## Drosophila melanogaster Dmel\CG14963 – LP21536p [Q9VZT9]

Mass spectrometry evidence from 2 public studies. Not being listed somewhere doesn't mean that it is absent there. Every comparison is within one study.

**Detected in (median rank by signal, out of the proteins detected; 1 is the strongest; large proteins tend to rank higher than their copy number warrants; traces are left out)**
  prepupa [no. 3400 of 6900 (1 study)]

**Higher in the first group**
  fat body of third instar Drosophila melanogaster larvae | POLγ exonuclease-deficient mtDNA mutator vs tamas wild-type control | 9.4x (n=4)
  whole third instar Drosophila melanogaster larvae | POLγ exonuclease-deficient mtDNA mutator vs tamas wild-type control | 12x (n=4)

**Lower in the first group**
  whole third instar Drosophila melanogaster larvae | heterozygous atg2 mutation vs mtDNA mutator alone | 2.7x (n=4)